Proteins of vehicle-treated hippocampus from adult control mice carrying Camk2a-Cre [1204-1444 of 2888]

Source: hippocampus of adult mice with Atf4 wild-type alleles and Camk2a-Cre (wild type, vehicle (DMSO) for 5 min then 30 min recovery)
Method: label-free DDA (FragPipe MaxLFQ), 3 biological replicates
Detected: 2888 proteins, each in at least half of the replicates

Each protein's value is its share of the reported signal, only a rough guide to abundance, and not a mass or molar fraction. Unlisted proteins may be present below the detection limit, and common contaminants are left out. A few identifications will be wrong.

| rank | gene | name | share (ppm) |
| --- | --- | --- | --- |
| 1204 | Psph | Phosphoserine phosphatase | 96 |
| 1205 | Aspa | Aspartoacylase | 96 |
| 1206 | Acsbg1 | Long-chain-fatty-acid--CoA ligase ACSBG1 | 96 |
| 1207 | Cntnap1 | Contactin-associated protein 1 | 96 |
| 1208 | Vps50 | Syndetin | 96 |
| 1209 | Bcas1 | Breast carcinoma-amplified sequence 1 homolog | 96 |
| 1210 | Hnrnpl | Heterogeneous nuclear ribonucleoprotein L | 96 |
| 1211 | Psmd6 | 26S proteasome non-ATPase regulatory subunit 6 | 96 |
| 1212 | Trio | Triple functional domain protein | 96 |
| 1213 | Cops6 | COP9 signalosome complex subunit 6 | 96 |
| 1214 | Arl6ip1 | ADP-ribosylation factor-like protein 6-interacting protein 1 | 95 |
| 1215 | Usp7 | Ubiquitin carboxyl-terminal hydrolase 7 | 95 |
| 1216 | Lrrc4b | Leucine-rich repeat-containing protein 4B | 95 |
| 1217 | Capn2 | Calpain-2 catalytic subunit | 95 |
| 1218 | Slc7a14 | Solute carrier family 7 member 14 | 95 |
| 1219 | Ergic1 | Endoplasmic reticulum-Golgi intermediate compartment protein 1 | 95 |
| 1220 | Lrsam1 | E3 ubiquitin-protein ligase LRSAM1 | 95 |
| 1221 | Txnrd1 | Thioredoxin reductase 1, cytoplasmic | 94 |
| 1222 | Slc25a1 | Tricarboxylate transport protein, mitochondrial | 94 |
| 1223 | Dctn3 | Dynactin subunit 3 | 94 |
| 1224 | Ndrg1 | Protein NDRG1 | 94 |
| 1225 | Cacna2d1 | Voltage-dependent calcium channel subunit alpha-2/delta-1 | 94 |
| 1226 | Timm44 | Mitochondrial import inner membrane translocase subunit TIM44 | 94 |
| 1227 | Rps19 | Small ribosomal subunit protein eS19 | 94 |
| 1228 | Pigs | GPI-anchor transamidase component PIGS | 94 |
| 1229 | Kpna3 | Importin subunit alpha-4 | 94 |
| 1230 | Gsr | Glutathione reductase, mitochondrial | 93 |
| 1231 | Rpl14 | Large ribosomal subunit protein eL14 | 93 |
| 1232 | Ggt7 | Glutathione hydrolase 7 | 93 |
| 1233 | Elavl1 | ELAV-like protein 1 | 93 |
| 1234 | Ptpra | Receptor-type tyrosine-protein phosphatase alpha | 93 |
| 1235 | Psmd12 | 26S proteasome non-ATPase regulatory subunit 12 | 93 |
| 1236 | Cryz | Quinone oxidoreductase | 93 |
| 1237 | Rpl22 | Large ribosomal subunit protein eL22 | 93 |
| 1238 | Tmed9 | Transmembrane emp24 domain-containing protein 9 | 92 |
| 1239 | Ptges2 | Prostaglandin E synthase 2 | 92 |
| 1240 | Plxna1 | Plexin-A1 | 92 |
| 1241 | Rps28 | Small ribosomal subunit protein eS28 | 92 |
| 1242 | Epn2 | Epsin-2 | 92 |
| 1243 | Ddb1 | DNA damage-binding protein 1 | 92 |
| 1244 | Pals2 | Protein PALS2 | 92 |
| 1245 | Cd82 | CD82 antigen | 92 |
| 1246 | Decr1 | 2,4-dienoyl-CoA reductase [(3E)-enoyl-CoA-producing], mitochondrial | 92 |
| 1247 | Gabrg2 | Gamma-aminobutyric acid receptor subunit gamma-2 | 92 |
| 1248 | Ckap5 | Cytoskeleton-associated protein 5 | 92 |
| 1249 | Nae1 | NEDD8-activating enzyme E1 regulatory subunit | 92 |
| 1250 | Dhrs1 | Dehydrogenase/reductase SDR family member 1 | 92 |
| 1251 | Phkb | Phosphorylase b kinase regulatory subunit beta | 92 |
| 1252 | Mapre1 | Microtubule-associated protein RP/EB family member 1 | 91 |
| 1253 | Elmo2 | Engulfment and cell motility protein 2 | 91 |
| 1254 | Psmd3 | 26S proteasome non-ATPase regulatory subunit 3 | 91 |
| 1255 | Rps15a | Small ribosomal subunit protein uS8 | 91 |
| 1256 | Ndufb7 | NADH dehydrogenase [ubiquinone] 1 beta subcomplex subunit 7 | 91 |
| 1257 | Usp9x | Ubiquitin carboxyl-terminal hydrolase 9X | 91 |
| 1258 | Snx12 | Sorting nexin-12 | 91 |
| 1259 | Hsd17b4 | Peroxisomal multifunctional enzyme type 2 | 90 |
| 1260 | Mtcl3 | Microtubule cross-linking factor 3 | 90 |
| 1261 | Snx2 | Sorting nexin-2 | 90 |
| 1262 | Mpst | 3-mercaptopyruvate sulfurtransferase | 90 |
| 1263 | Gria3 | Glutamate receptor 3 | 90 |
| 1264 | Gpx4 | Phospholipid hydroperoxide glutathione peroxidase GPX4 | 90 |
| 1265 | Rps10 | Small ribosomal subunit protein eS10 | 90 |
| 1266 | Apmap | Adipocyte plasma membrane-associated protein | 90 |
| 1267 | Slc4a10 | Sodium-driven chloride bicarbonate exchanger | 90 |
| 1268 | Scn1b | Sodium channel regulatory subunit beta-1 | 90 |
| 1269 | Rpl8 | Large ribosomal subunit protein uL2 | 90 |
| 1270 | Cul5 | Cullin-5 | 89 |
| 1271 | Setd7 | Histone-lysine N-methyltransferase SETD7 | 89 |
| 1272 | Atic | Bifunctional purine biosynthesis protein ATIC | 89 |
| 1273 | Opa3 | Optic atrophy 3 protein homolog | 89 |
| 1274 | Apoe | Apolipoprotein E | 89 |
| 1275 | Hnrnpul2 | Heterogeneous nuclear ribonucleoprotein U-like protein 2 | 88 |
| 1276 | Adss2 | Adenylosuccinate synthetase isozyme 2 | 88 |
| 1277 | Snta1 | Alpha-1-syntrophin | 88 |
| 1278 | Plppr2 | Phospholipid phosphatase-related protein type 2 | 88 |
| 1279 | Ipo5 | Importin-5 | 88 |
| 1280 | Itpr1 | Inositol 1,4,5-trisphosphate-gated calcium channel ITPR1 | 88 |
| 1281 | Timm50 | Mitochondrial import inner membrane translocase subunit TIM50 | 88 |
| 1282 | Trap1 | Heat shock protein 75 kDa, mitochondrial | 88 |
| 1283 | Sacm1l | Phosphatidylinositol-3-phosphatase SAC1 | 87 |
| 1284 | Pmpca | Mitochondrial-processing peptidase subunit alpha | 87 |
| 1285 | Ly6h | Lymphocyte antigen 6H | 87 |
| 1286 | Arsb | Arylsulfatase B | 87 |
| 1287 | Sh3gl1 | Endophilin-A2 | 87 |
| 1288 | C1qb | Complement C1q subcomponent subunit B | 87 |
| 1289 | Gdpd1 | Lysophospholipase D GDPD1 | 87 |
| 1290 | Pdcd6ip | Programmed cell death 6-interacting protein | 87 |
| 1291 | Clvs1 | Clavesin-1 | 87 |
| 1292 | Psmd5 | 26S proteasome non-ATPase regulatory subunit 5 | 87 |
| 1293 | Nck2 | Cytoplasmic protein NCK2 | 87 |
| 1294 | Arhgef7 | Rho guanine nucleotide exchange factor 7 | 87 |
| 1295 | Timm29 | Mitochondrial import inner membrane translocase subunit Tim29 | 87 |
| 1296 | Psmd1 | 26S proteasome non-ATPase regulatory subunit 1 | 87 |
| 1297 | Mff | Mitochondrial fission factor | 87 |
| 1298 | Srm | Spermidine synthase | 86 |
| 1299 | Vps29 | Vacuolar protein sorting-associated protein 29 | 86 |
| 1300 | Gabbr2 | Gamma-aminobutyric acid type B receptor subunit 2 | 86 |
| 1301 | Nfs1 | Cysteine desulfurase | 86 |
| 1302 | Sh3gl3 | Endophilin-A3 | 86 |
| 1303 | Syt7 | Synaptotagmin-7 | 86 |
| 1304 | Ndufa3 | NADH dehydrogenase [ubiquinone] 1 alpha subcomplex subunit 3 | 86 |
| 1305 | Tmx4 | Thioredoxin-related transmembrane protein 4 | 85 |
| 1306 | Vps45 | Vacuolar protein sorting-associated protein 45 | 85 |
| 1307 | Armc1 | Armadillo repeat-containing protein 1 | 85 |
| 1308 | Rpl23a | Large ribosomal subunit protein uL23 | 85 |
| 1309 | Plcxd3 | PI-PLC X domain-containing protein 3 | 85 |
| 1310 | Fkbp4 | Peptidyl-prolyl cis-trans isomerase FKBP4 | 85 |
| 1311 | Atad3a | ATPase family AAA domain-containing protein 3A | 85 |
| 1312 | Eprs1 | Bifunctional glutamate/proline--tRNA ligase | 85 |
| 1313 | Rpl13 | Large ribosomal subunit protein eL13 | 85 |
| 1314 | Kif5b | Kinesin-1 heavy chain | 84 |
| 1315 | Rapgef2 | Rap guanine nucleotide exchange factor 2 | 84 |
| 1316 | RTRAF | RNA transcription, translation and transport factor protein | 84 |
| 1317 | Rplp2 | Large ribosomal subunit protein P2 | 84 |
| 1318 | Ptprd | Receptor-type tyrosine-protein phosphatase delta | 84 |
| 1319 | Eif4a1 | Eukaryotic initiation factor 4A-I | 84 |
| 1320 | Brsk2 | Serine/threonine-protein kinase BRSK2 | 83 |
| 1321 | Dbt | Lipoamide acyltransferase component of branched-chain alpha-keto acid dehydrogenase complex, mitochondrial | 83 |
| 1322 | Dync1li2 | Cytoplasmic dynein 1 light intermediate chain 2 | 83 |
| 1323 | Atg3 | Ubiquitin-like-conjugating enzyme ATG3 | 83 |
| 1324 | Rad23b | UV excision repair protein RAD23 homolog B | 83 |
| 1325 | Unc13a | Protein unc-13 homolog A | 83 |
| 1326 | Clip1 | CAP-Gly domain-containing linker protein 1 | 83 |
| 1327 | Vps51 | Vacuolar protein sorting-associated protein 51 homolog | 83 |
| 1328 | Fgf12 | Fibroblast growth factor 12 | 83 |
| 1329 | Hnrnpa0 | Heterogeneous nuclear ribonucleoprotein A0 | 83 |
| 1330 | Tardbp | TAR DNA-binding protein 43 | 82 |
| 1331 | Ttc7b | Tetratricopeptide repeat protein 7B | 82 |
| 1332 | Aldh9a1 | 4-trimethylaminobutyraldehyde dehydrogenase | 82 |
| 1333 | Rpl5 | Large ribosomal subunit protein uL18 | 82 |
| 1334 | Farp1 | FERM, ARHGEF and pleckstrin domain-containing protein 1 | 82 |
| 1335 | Ap3s1 | AP-3 complex subunit sigma-1 | 82 |
| 1336 | Rpl13a | Large ribosomal subunit protein uL13 | 82 |
| 1337 | Slc44a2 | Choline transporter-like protein 2 | 82 |
| 1338 | Acaa1a | 3-ketoacyl-CoA thiolase A, peroxisomal | 82 |
| 1339 | Sms | Spermine synthase | 82 |
| 1340 | Csnk2a2 | Casein kinase II subunit alpha' | 82 |
| 1341 | Rbbp9 | Serine hydrolase RBBP9 | 81 |
| 1342 | Grm3 | Metabotropic glutamate receptor 3 | 81 |
| 1343 | Acadvl | Very long-chain specific acyl-CoA dehydrogenase, mitochondrial | 81 |
| 1344 | Snrpd3 | Small nuclear ribonucleoprotein Sm D3 | 81 |
| 1345 | Mecr | Enoyl-[acyl-carrier-protein] reductase, mitochondrial | 81 |
| 1346 | Rtcb | RNA-splicing ligase RtcB homolog | 81 |
| 1347 | Fahd1 | Oxaloacetate tautomerase FAHD1, mitochondrial | 81 |
| 1348 | Micu3 | Calcium uptake protein 3, mitochondrial | 81 |
| 1349 | Kif1a | Kinesin-like protein KIF1A | 81 |
| 1350 | Eif2s3x | Eukaryotic translation initiation factor 2 subunit 3, X-linked | 80 |
| 1351 | Rpl18 | Large ribosomal subunit protein eL18 | 80 |
| 1352 | Sgta | Small glutamine-rich tetratricopeptide repeat-containing protein alpha | 80 |
| 1353 | Hsd17b11 | Estradiol 17-beta-dehydrogenase 11 | 80 |
| 1354 | Pdcd6 | Programmed cell death protein 6 | 80 |
| 1355 | Hnrnpa1 | Heterogeneous nuclear ribonucleoprotein A1 | 80 |
| 1356 | Dhx9 | ATP-dependent RNA helicase A | 80 |
| 1357 | Klc2 | Kinesin light chain 2 | 80 |
| 1358 | Bri3bp | BRI3-binding protein | 80 |
| 1359 | Vat1 | Synaptic vesicle membrane protein VAT-1 homolog | 80 |
| 1360 | Pa2g4 | Proliferation-associated protein 2G4 | 80 |
| 1361 | Slc16a1 | Monocarboxylate transporter 1 | 80 |
| 1362 | Pkp4 | Plakophilin-4 | 79 |
| 1363 | H2bc7 | Histone H2B type 1-F/J/L | 79 |
| 1364 | Arcn1 | Coatomer subunit delta | 79 |
| 1365 | Fdps | Farnesyl pyrophosphate synthase | 79 |
| 1366 | Ubqln2 | Ubiquilin-2 | 79 |
| 1367 | Comtd1 | Catechol O-methyltransferase domain-containing protein 1 | 79 |
| 1368 | Chchd3 | MICOS complex subunit Mic19 | 79 |
| 1369 | Tpp2 | Tripeptidyl-peptidase 2 | 79 |
| 1370 | Tspan7 | Tetraspanin-7 | 79 |
| 1371 | Cryab | Alpha-crystallin B chain | 79 |
| 1372 | Gsto1 | Glutathione S-transferase omega-1 | 78 |
| 1373 | Psmc4 | 26S proteasome regulatory subunit 6B | 78 |
| 1374 | Ube2d2 | Ubiquitin-conjugating enzyme E2 D2 | 78 |
| 1375 | Vac14 | Protein VAC14 homolog | 78 |
| 1376 | Trappc3 | Trafficking protein particle complex subunit 3 | 78 |
| 1377 | Rnf14 | E3 ubiquitin-protein ligase RNF14 | 78 |
| 1378 | Kars1 | Lysine--tRNA ligase | 78 |
| 1379 | Agap2 | Arf-GAP with GTPase, ANK repeat and PH domain-containing protein 2 | 78 |
| 1380 | Khsrp | Far upstream element-binding protein 2 | 78 |
| 1381 | Selenbp1 | Methanethiol oxidase | 78 |
| 1382 | Lin7c | Protein lin-7 homolog C | 78 |
| 1383 | Stoml2 | Stomatin-like protein 2, mitochondrial | 78 |
| 1384 | Mtnd1 | NADH-ubiquinone oxidoreductase chain 1 | 78 |
| 1385 | Myh11 | Myosin-11 | 77 |
| 1386 | Chchd6 | MICOS complex subunit Mic25 | 77 |
| 1387 | Ube2o | (E3-independent) E2 ubiquitin-conjugating enzyme UBE2O | 77 |
| 1388 | Gas7 | Growth arrest-specific protein 7 | 77 |
| 1389 | Psmd7 | 26S proteasome non-ATPase regulatory subunit 7 | 77 |
| 1390 | Rpl27a | Large ribosomal subunit protein uL15 | 77 |
| 1391 | Ilf2 | Interleukin enhancer-binding factor 2 | 77 |
| 1392 | Pycr2 | Pyrroline-5-carboxylate reductase 2 | 77 |
| 1393 | Slc7a8 | Large neutral amino acids transporter small subunit 2 | 76 |
| 1394 | H1-0 | Histone H1.0 | 76 |
| 1395 | Plcl2 | Inactive phospholipase C-like protein 2 | 76 |
| 1396 | Ube2k | Ubiquitin-conjugating enzyme E2 K | 76 |
| 1397 | Rabgap1 | Rab GTPase-activating protein 1 | 76 |
| 1398 | Tnpo2 | Transportin-2 | 76 |
| 1399 | Ndufa11 | NADH dehydrogenase [ubiquinone] 1 alpha subcomplex subunit 11 | 76 |
| 1400 | Actn2 | Alpha-actinin-2 | 76 |
| 1401 | Khdrbs1 | KH domain-containing, RNA-binding, signal transduction-associated protein 1 | 76 |
| 1402 | Chmp6 | Charged multivesicular body protein 6 | 75 |
| 1403 | Mtfp1 | Mitochondrial fission process protein 1 | 75 |
| 1404 | Vta1 | Vacuolar protein sorting-associated protein VTA1 homolog | 75 |
| 1405 | Mat2b | Methionine adenosyltransferase 2 subunit beta | 75 |
| 1406 | Rapgef4 | Rap guanine nucleotide exchange factor 4 | 75 |
| 1407 | Cntnap2 | Contactin-associated protein-like 2 | 75 |
| 1408 | Pdk2 | [Pyruvate dehydrogenase (acetyl-transferring)] kinase isozyme 2, mitochondrial | 75 |
| 1409 | Pgls | 6-phosphogluconolactonase | 75 |
| 1410 | Gnl1 | Guanine nucleotide-binding protein-like 1 | 75 |
| 1411 | Kctd16 | BTB/POZ domain-containing protein KCTD16 | 74 |
| 1412 | Slc25a18 | Mitochondrial glutamate carrier 2 | 74 |
| 1413 | Kcnd2 | A-type voltage-gated potassium channel KCND2 | 74 |
| 1414 | Mcts1 | Malignant T-cell-amplified sequence 1 | 74 |
| 1415 | Rps6 | Small ribosomal subunit protein eS6 | 74 |
| 1416 | Mtx2 | Metaxin-2 | 74 |
| 1417 | Pspc1 | Paraspeckle component 1 | 74 |
| 1418 | Rpl31 | Large ribosomal subunit protein eL31 | 74 |
| 1419 | Ppt1 | Palmitoyl-protein thioesterase 1 | 74 |
| 1420 | Rdh14 | Retinol dehydrogenase 14 | 74 |
| 1421 | Txnrd2 | Thioredoxin reductase 2, mitochondrial | 74 |
| 1422 | Snrpd2 | Small nuclear ribonucleoprotein Sm D2 | 74 |
| 1423 | Pclo | Protein piccolo | 74 |
| 1424 | Strap | Serine-threonine kinase receptor-associated protein | 74 |
| 1425 | Appl1 | DCC-interacting protein 13-alpha | 74 |
| 1426 | Vat1l | Synaptic vesicle membrane protein VAT-1 homolog-like | 73 |
| 1427 | Blvrb | Flavin reductase (NADPH) | 73 |
| 1428 | Tars1 | Threonine--tRNA ligase 1, cytoplasmic | 73 |
| 1429 | Chm | Rab proteins geranylgeranyltransferase component A 1 | 73 |
| 1430 | Creld1 | Protein disulfide isomerase Creld1 | 73 |
| 1431 | Sh3bgrl | Adapter Sh3bgrl | 73 |
| 1432 | Nrxn3 | Neurexin-3 | 73 |
| 1433 | Ide | Insulin-degrading enzyme | 73 |
| 1434 | Gng4 | Guanine nucleotide-binding protein G(I)/G(S)/G(O) subunit gamma-4 | 73 |
| 1435 | Dctn4 | Dynactin subunit 4 | 73 |
| 1436 | Gabarapl2 | Gamma-aminobutyric acid receptor-associated protein-like 2 | 73 |
| 1437 | Rps20 | Small ribosomal subunit protein uS10 | 73 |
| 1438 | Syt12 | Synaptotagmin-12 | 73 |
| 1439 | Wasf3 | Actin-binding protein WASF3 | 72 |
| 1440 | Cyp46a1 | Cholesterol 24-hydroxylase | 72 |
| 1441 | Mras | Ras-related protein M-Ras | 72 |
| 1442 | Pam16 | Mitochondrial import inner membrane translocase subunit TIM16 | 72 |
| 1443 | Pick1 | PRKCA-binding protein | 72 |
| 1444 | Gatd1 | Glutamine amidotransferase-like class 1 domain-containing protein 1 | 72 |